Protein content of wild-type human cultured cells (HEK293T or HMC3 line) [1-216 of 6055]

Whole-cell lysates of unmodified human cultured cells were digested and measured by label-free data-independent acquisition mass spectrometry. They served as the wild-type reference in a study of lysosomal enzymes that make the lipid bis(monoacylglycero)phosphate (BMP). The source does not say whether this set comes from the HEK293T kidney-derived line or the HMC3 microglial line.

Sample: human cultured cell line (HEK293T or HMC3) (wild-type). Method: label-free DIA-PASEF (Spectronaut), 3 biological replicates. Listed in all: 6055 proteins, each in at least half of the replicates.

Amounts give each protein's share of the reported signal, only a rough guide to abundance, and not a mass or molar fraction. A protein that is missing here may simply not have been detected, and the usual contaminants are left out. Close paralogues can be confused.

Histone H4 (H4C1) [P62805]: 35000 ppm; Histone H1.4 (H1-4) [P10412]: 22000 ppm; Histone H2B type 1-C/E/F/G/I (H2BC4) [P62807]: 22000 ppm; Actin, cytoplasmic 1 (ACTB) [P60709]: 19000 ppm; Histone H2A type 1 (H2AC11/H2AC12/H2AC14/…) [P0C0S8]: 18000 ppm; Elongation factor 1-alpha 1 (EEF1A1) [P68104]: 15000 ppm; Histone H3.1 (H3C1) [P68431]: 9700 ppm; Heat shock protein HSP 90-beta (HSP90AB1) [P08238]: 9600 ppm; Heat shock cognate 71 kDa protein (HSPA8) [P11142]: 8600 ppm; Tubulin alpha-1B chain (TUBA1B) [P68363]: 7900 ppm; Ubiquitin-ribosomal protein eS31 fusion protein (RPS27A) [P62979]: 7200 ppm; Glyceraldehyde-3-phosphate dehydrogenase (GAPDH) [P04406]: 6200 ppm; L-lactate dehydrogenase A chain (LDHA) [P00338]: 5900 ppm; Tubulin beta-4B chain (TUBB4B) [P68371]: 5700 ppm; Cofilin-1 (CFL1) [P23528]: 5200 ppm; Heterogeneous nuclear ribonucleoprotein A1 (HNRNPA1) [P09651]: 5100 ppm.
Heterogeneous nuclear ribonucleoproteins A2/B1 (HNRNPA2B1) [P22626]: 4900 ppm; GTP-binding nuclear protein Ran (RAN) [P62826]: 4900 ppm; Heat shock 70 kDa protein 1A (HSPA1A/HSPA1B) [P0DMV8]: 4700 ppm; Elongation factor 2 (EEF2) [P13639]: 4500 ppm; 10 kDa heat shock protein, mitochondrial (HSPE1) [P61604]: 4500 ppm; Peroxiredoxin-1 (PRDX1) [Q06830]: 4500 ppm; Nucleoside diphosphate kinase B (NME2) [P22392]: 4500 ppm; Pyruvate kinase PKM (PKM) [P14618]: 4400 ppm; Heat shock protein HSP 90-alpha (HSP90AA1) [P07900]: 4300 ppm; Peptidyl-prolyl cis-trans isomerase A (PPIA) [P62937]: 3900 ppm; Nucleophosmin (NPM1) [P06748]: 3700 ppm; Vimentin (VIM) [P08670]: 3700 ppm; Tubulin beta chain (TUBB) [P07437]: 3500 ppm; Alpha-enolase (ENO1) [P06733]: 3400 ppm; Large ribosomal subunit protein P2 (RPLP2) [P05387]: 3200 ppm; 14-3-3 protein epsilon (YWHAE) [P62258]: 3200 ppm.
Fructose-bisphosphate aldolase A (ALDOA) [P04075]: 3000 ppm; Histone H2B type 3-B (H2BC26) [Q8N257]: 3000 ppm; L-lactate dehydrogenase B chain (LDHB) [P07195]: 3000 ppm; Nucleolin (NCL) [P19338]: 2900 ppm; 60 kDa heat shock protein, mitochondrial (HSPD1) [P10809]: 2900 ppm; Small ribosomal subunit protein uS9 (RPS16) [P62249]: 2800 ppm; Heterogeneous nuclear ribonucleoproteins C1/C2 (HNRNPC) [P07910]: 2800 ppm; cDNA FLJ58286, highly similar to Actin, cytoplasmic 2 (B4DVQ0): 2700 ppm; Heterogeneous nuclear ribonucleoprotein K (HNRNPK) [P61978]: 2600 ppm; Small ribosomal subunit protein eS19 (RPS19) [P39019]: 2600 ppm; Creatine kinase B-type (CKB) [P12277]: 2600 ppm; 14-3-3 protein zeta/delta (YWHAZ) [P63104]: 2600 ppm; Large ribosomal subunit protein P1 (RPLP1) [P05386]: 2500 ppm; Tubulin beta-2A chain (TUBB2A) [Q13885]: 2500 ppm; Heterogeneous nuclear ribonucleoprotein U (HNRNPU) [Q00839]: 2400 ppm; Heterogeneous nuclear ribonucleoprotein D0 (HNRNPD) [Q14103]: 2400 ppm.
Small ribosomal subunit protein uS3 (RPS3) [P23396]: 2300 ppm; Large ribosomal subunit protein uL30 (RPL7) [P18124]: 2300 ppm; ATP synthase F(1) complex subunit alpha, mitochondrial (ATP5F1A) [P25705]: 2300 ppm; 60S ribosomal protein L6 (Q9HBB3): 2300 ppm; Large ribosomal subunit protein uL4 (RPL4) [P36578]: 2300 ppm; T-complex protein 1 subunit beta (CCT2) [P78371]: 2300 ppm; Small ribosomal subunit protein uS2 (RPSA) [P08865]: 2200 ppm; Small ribosomal subunit protein RACK1 (RACK1) [P63244]: 2200 ppm; Heterogeneous nuclear ribonucleoprotein H (HNRNPH1) [P31943]: 2100 ppm; Large ribosomal subunit protein uL22 (RPL17) [P18621]: 2100 ppm; Heterogeneous nuclear ribonucleoprotein M (HNRNPM) [P52272]: 2100 ppm; TATA-binding protein-associated factor 2N (TAF15) [Q92804]: 2100 ppm; Eukaryotic initiation factor 4A-I (EIF4A1) [P60842]: 2100 ppm; Large ribosomal subunit protein eL27 (RPL27) [P61353]: 2000 ppm; ATP synthase F(1) complex subunit beta, mitochondrial (ATP5F1B) [P06576]: 2000 ppm; Poly(rC)-binding protein 2 (PCBP2) [Q15366]: 2000 ppm.
Profilin-1 (PFN1) [P07737]: 2000 ppm; Large ribosomal subunit protein eL15 (RPL15) [P61313]: 1900 ppm; Small ribosomal subunit protein uS15 (RPS13) [P62277]: 1900 ppm; Small ribosomal subunit protein uS17 (RPS11) [P62280]: 1800 ppm; T-complex protein 1 subunit alpha (TCP1) [P17987]: 1800 ppm; Large ribosomal subunit protein eL18 (RPL18) [Q07020]: 1800 ppm; Histone H1.2 (H1-2) [P16403]: 1800 ppm; Phosphoglycerate mutase 1 (PGAM1) [P18669]: 1800 ppm; Plastin-3 (PLS3) [P13797]: 1700 ppm; Large ribosomal subunit protein eL8 (RPL7A) [P62424]: 1700 ppm; Small ribosomal subunit protein uS11 (RPS14) [P62263]: 1700 ppm; Large ribosomal subunit protein uL15 (RPL27A) [P46776]: 1700 ppm; Large ribosomal subunit protein uL13 (RPL13A) [P40429]: 1600 ppm; Small ribosomal subunit protein uS7 (RPS5) [P46782]: 1600 ppm; Small ribosomal subunit protein eS1 (RPS3A) [P61247]: 1600 ppm; Thioredoxin-dependent peroxide reductase, mitochondrial (PRDX3) [P30048]: 1600 ppm.
Adenosylhomocysteinase (AHCY) [P23526]: 1600 ppm; Transitional endoplasmic reticulum ATPase (VCP) [P55072]: 1600 ppm; Small ribosomal subunit protein eS8 (RPS8) [P62241]: 1500 ppm; Large ribosomal subunit protein eL31 (RPL31) [P62899]: 1500 ppm; Small ribosomal subunit protein eS25 (RPS25) [P62851]: 1500 ppm; Complement component 1 Q subcomponent-binding protein, mitochondrial (C1QBP) [Q07021]: 1500 ppm; Beta-actin-like protein 2 (ACTBL2) [Q562R1]: 1500 ppm; 116 kDa U5 small nuclear ribonucleoprotein component (EFTUD2) [Q15029]: 1500 ppm; Protein SET (SET) [Q01105]: 1500 ppm; Peroxiredoxin-6 (PRDX6) [P30041]: 1500 ppm; Eukaryotic translation initiation factor 5A-1 (EIF5A) [P63241]: 1500 ppm; Proliferation-associated protein 2G4 (PA2G4) [Q9UQ80]: 1500 ppm; Small ribosomal subunit protein eS12 (RPS12) [P25398]: 1500 ppm; Protein disulfide-isomerase A3 (PDIA3) [P30101]: 1400 ppm; Poly [ADP-ribose] polymerase 1 (PARP1) [P09874]: 1400 ppm; T-complex protein 1 subunit eta (CCT7) [Q99832]: 1400 ppm.
Serine/arginine-rich splicing factor 1 (SRSF1) [Q07955]: 1400 ppm; diphosphoinositol-polyphosphate diphosphatase (RPS10-NUDT3) [A0A1W2PQS6]: 1400 ppm; ATP-dependent RNA helicase A (DHX9) [Q08211]: 1400 ppm; Stress-70 protein, mitochondrial (HSPA9) [P38646]: 1400 ppm; Calmodulin-1 (CALM1/CALM2/CALM3) [P0DP23]: 1400 ppm; Phosphoglycerate kinase 1 (PGK1) [P00558]: 1400 ppm; T-complex protein 1 subunit zeta (CCT6A) [P40227]: 1400 ppm; Putative lipid scramblase CLPTM1 (CLPTM1) [O96005]: 1400 ppm; Histone H2A.Z (H2AZ1/H2AZ2) [P0C0S5]: 1400 ppm; Ubiquitin-like modifier-activating enzyme 1 (UBA1) [P22314]: 1300 ppm; T-complex protein 1 subunit theta (CCT8) [P50990]: 1300 ppm; Small ribosomal subunit protein uS4 (RPS9) [P46781]: 1300 ppm; Large ribosomal subunit protein uL24 (RPL26) [P61254]: 1300 ppm; Glutathione S-transferase P (GSTP1) [P09211]: 1300 ppm; Large ribosomal subunit protein uL14 (RPL23) [P62829]: 1300 ppm; Heterogeneous nuclear ribonucleoprotein A3 (HNRNPA3) [P51991]: 1300 ppm.
Large ribosomal subunit protein eL22 (RPL22) [P35268]: 1300 ppm; Elongation factor 1-delta (EEF1D) [P29692]: 1300 ppm; Small ribosomal subunit protein uS13 (RPS18) [P62269]: 1300 ppm; Large ribosomal subunit protein eL36 (RPL36) [Q9Y3U8]: 1300 ppm; 14-3-3 protein theta (YWHAQ) [P27348]: 1300 ppm; Carbonic anhydrase 2 (CA2) [P00918]: 1300 ppm; Elongation factor 1-gamma (EEF1G) [P26641]: 1300 ppm; Elongation factor 1-beta (EEF1B2) [P24534]: 1200 ppm; X-ray repair cross-complementing protein 6 (XRCC6) [P12956]: 1200 ppm; T-complex protein 1 subunit gamma (CCT3) [P49368]: 1200 ppm; Small ribosomal subunit protein uS5 (RPS2) [P15880]: 1200 ppm; Splicing factor proline and glutamine rich (SFPQ) [A0A8Q3WMA7]: 1200 ppm; Stress-induced-phosphoprotein 1 (STIP1) [P31948]: 1200 ppm; Large ribosomal subunit protein uL18 (RPL5) [P46777]: 1200 ppm; Peroxiredoxin-2 (PRDX2) [P32119]: 1200 ppm; Large ribosomal subunit protein eL30 (RPL30) [P62888]: 1200 ppm.
Fatty acid synthase (FASN) [P49327]: 1200 ppm; Calcyclin-binding protein (CACYBP) [Q9HB71]: 1200 ppm; D-3-phosphoglycerate dehydrogenase (PHGDH) [O43175]: 1200 ppm; Small ribosomal subunit protein eS28 (RPS28) [P62857]: 1200 ppm; Large ribosomal subunit protein uL23 (RPL23A) [P62750]: 1200 ppm; Actin, gamma-enteric smooth muscle (ACTG2) [P63267]: 1200 ppm; 40S ribosomal protein S6 (RPS6) [A2A3R5]: 1200 ppm; Bifunctional phosphoribosylaminoimidazole carboxylase/phosphoribosylaminoimidazole succinocarboxamide synthetase (PAICS) [P22234]: 1200 ppm; Probable ATP-dependent RNA helicase DDX5 (DDX5) [P17844]: 1200 ppm; Large ribosomal subunit protein uL6 (RPL9) [P32969]: 1100 ppm; SERPINE1 mRNA-binding protein 1 (SERBP1) [Q8NC51]: 1100 ppm; Triosephosphate isomerase (TPI1) [P60174]: 1100 ppm; Thioredoxin (TXN) [P10599]: 1100 ppm; Malate dehydrogenase, mitochondrial (MDH2) [P40926]: 1100 ppm; T-complex protein 1 subunit epsilon (CCT5) [P48643]: 1100 ppm; Importin subunit beta-1 (KPNB1) [Q14974]: 1100 ppm.
ATP-citrate synthase (ACLY) [P53396]: 1100 ppm; Heterogeneous nuclear ribonucleoprotein D-like (HNRNPDL) [O14979]: 1100 ppm; Endoplasmin (HSP90B1) [P14625]: 1100 ppm; Polyadenylate-binding protein 1 (PABPC1) [P11940]: 1100 ppm; Large ribosomal subunit protein uL2 (RPL8) [P62917]: 1100 ppm; Proliferating cell nuclear antigen (PCNA) [P12004]: 1100 ppm; Large ribosomal subunit protein uL10 (RPLP0) [P05388]: 1100 ppm; T-complex protein 1 subunit delta (CCT4) [P50991]: 1100 ppm; Non-POU domain-containing octamer-binding protein (NONO) [Q15233]: 1100 ppm; Large ribosomal subunit protein eL13 (RPL13) [P26373]: 1100 ppm; Small ribosomal subunit protein eS7 (RPS7) [P62081]: 1100 ppm; Prostaglandin E synthase 3 (PTGES3) [Q15185]: 1100 ppm; Polypyrimidine tract-binding protein 1 (PTBP1) [P26599]: 1100 ppm; Inosine-5'-monophosphate dehydrogenase (IMPDH) [A0A994J749]: 1100 ppm; Hsc70-interacting protein (ST13) [P50502]: 1000 ppm; Large ribosomal subunit protein eL24 (RPL24) [P83731]: 1000 ppm.
Large ribosomal subunit protein uL5 (RPL11) [P62913]: 1000 ppm; Y-box-binding protein 1 (YBX1) [P67809]: 1000 ppm; Nucleosome assembly protein 1-like 1 (NAP1L1) [P55209]: 1000 ppm; Serine/arginine-rich splicing factor 7 (SRSF7) [Q16629]: 1000 ppm; Heat shock 70 kDa protein 4 (HSPA4) [P34932]: 990 ppm; Superoxide dismutase [Cu-Zn] (SOD1) [P00441]: 980 ppm; Histone-binding protein RBBP4 (RBBP4) [Q09028]: 970 ppm; 60S ribosomal protein L14 (RPL14) [Q6IPH7]: 970 ppm; Far upstream element-binding protein 2 (KHSRP) [Q92945]: 970 ppm; Transcription factor BTF3 (BTF3) [P20290]: 960 ppm; Importin subunit alpha-1 (KPNA2) [P52292]: 960 ppm; Large ribosomal subunit protein uL11 (RPL12) [P30050]: 950 ppm; Heterogeneous nuclear ribonucleoprotein Q (SYNCRIP) [O60506]: 950 ppm; Small ribosomal subunit protein eS17 (RPS17) [P08708]: 950 ppm; Large ribosomal subunit protein uL29 (RPL35) [P42766]: 950 ppm; Ubiquitin-like FUBI-ribosomal protein eS30 fusion protein (FAU) [P62861]: 950 ppm.
Splicing factor U2AF 35 kDa subunit (U2AF1) [Q01081]: 950 ppm; Tropomyosin alpha-3 chain (TPM3) [P06753]: 950 ppm; Lupus La protein (SSB) [P05455]: 940 ppm; Transaldolase (TALDO1) [P37837]: 930 ppm; Stathmin (STMN1) [P16949]: 930 ppm; Leucine-rich repeat-containing protein 59 (LRRC59) [Q96AG4]: 920 ppm; Clathrin heavy chain 1 (CLTC) [Q00610]: 920 ppm; Elongation factor Tu, mitochondrial (TUFM) [P49411]: 910 ppm; Citrate synthase, mitochondrial (CS) [O75390]: 900 ppm; Malate dehydrogenase, cytoplasmic (MDH1) [P40925]: 900 ppm; RuvB-like 2 (RUVBL2) [Q9Y230]: 890 ppm; Serine/arginine-rich splicing factor 3 (SRSF3) [P84103]: 890 ppm; Heterogeneous nuclear ribonucleoprotein A/B (HNRNPAB) [Q99729]: 890 ppm; Large ribosomal subunit protein eL19 (RPL19) [P84098]: 870 ppm; Epididymis secretory sperm binding protein (A0A384N6C7): 870 ppm; ADP/ATP translocase 2 (SLC25A5) [P05141]: 860 ppm.
Annexin A5 (ANXA5) [P08758]: 850 ppm; Endoplasmic reticulum chaperone BiP (HSPA5) [P11021]: 850 ppm; Small ribosomal subunit protein eS4, X isoform (RPS4X) [P62701]: 850 ppm; Myosin light polypeptide 6 (MYL6) [P60660]: 840 ppm; Matrin-3 (MATR3) [P43243]: 840 ppm; Neutral alpha-glucosidase AB (GANAB) [Q14697]: 840 ppm; DNA replication licensing factor MCM3 (MCM3) [P25205]: 840 ppm; Small nuclear ribonucleoprotein Sm D3 (SNRPD3) [P62318]: 830 ppm; Transketolase (TKT) [P29401]: 830 ppm; Nucleoprotein TPR (TPR) [P12270]: 830 ppm; Protein arginine N-methyltransferase 1 (PRMT1) [Q99873]: 800 ppm; Large ribosomal subunit protein uL1 (RPL10A) [P62906]: 800 ppm; Calreticulin (CALR) [P27797]: 800 ppm; Lactoylglutathione lyase (HEL-S-74) [V9HW62]: 800 ppm; RNA-binding motif protein, X chromosome (RBMX) [P38159]: 800 ppm; Large ribosomal subunit protein eL29 (RPL29) [P47914]: 790 ppm.
Proteasome subunit alpha type-4 (PSMA4) [P25789]: 790 ppm; ADP/ATP translocase 3 (SLC25A6) [P12236]: 790 ppm; Acidic leucine-rich nuclear phosphoprotein 32 family member A (ANP32A) [P39687]: 780 ppm; Adenylate kinase 2, mitochondrial (AK2) [P54819]: 780 ppm; Nascent polypeptide-associated complex subunit alpha, muscle-specific form (NACA) [E9PAV3]: 780 ppm; Rho GDP-dissociation inhibitor 1 (ARHGDIA) [P52565]: 770 ppm; Serine/arginine-rich splicing factor 4 (SRSF4) [Q08170]: 770 ppm; Ran-specific GTPase-activating protein (RANBP1) [P43487]: 760 ppm.

Histones, actin, elongation factors, chaperones and glycolytic enzymes such as GAPDH, LDHA and PKM lead the list, as expected for a proliferating cultured line. Creatine kinase B is also prominent.